Plasmodium falciparum PF3D7_1428800.2 (Transcription initiation TFIID-like, putative)

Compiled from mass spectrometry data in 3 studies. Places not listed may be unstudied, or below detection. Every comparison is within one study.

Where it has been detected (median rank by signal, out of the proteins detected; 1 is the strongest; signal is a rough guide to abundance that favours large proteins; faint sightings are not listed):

asexual blood stage (Plasmodium falciparum with Homo sapiens) | #1600 of 5900 (1 study)
cultured cells | #1700 of 3800 (2 studies, 1600 to 1900)
gametocytes | #2300 of 4300 (1 study)